Title: SCO2478 Reductase, Streptomyces coelicolor

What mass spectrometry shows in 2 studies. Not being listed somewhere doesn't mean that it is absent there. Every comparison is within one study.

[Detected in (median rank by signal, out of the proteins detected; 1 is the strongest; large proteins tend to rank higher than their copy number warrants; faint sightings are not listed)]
- cultured cells [#570 of 2000 (2 studies, 160 to 970)]

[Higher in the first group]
- strain 2H1A vs wild type — Streptomyces coelicolor colonies grown on SFM agar — 2-fold (n=3)
- strain 2H1I vs wild type — Streptomyces coelicolor colonies grown on SFM agar — 6.1-fold (n=3)
- strain 9H1A vs wild type — Streptomyces coelicolor colonies grown on SFM agar — 6.5-fold (n=3)
- strain 9H1B vs wild type — Streptomyces coelicolor colonies grown on SFM agar — 1.7-fold (n=3)
- atrA overexpression vs empty vector, both in scbA deletion strain, 27 h — Streptomyces coelicolor A3(2) scbA deletion strains grown on solid 79NG medium — 26-fold (n=3)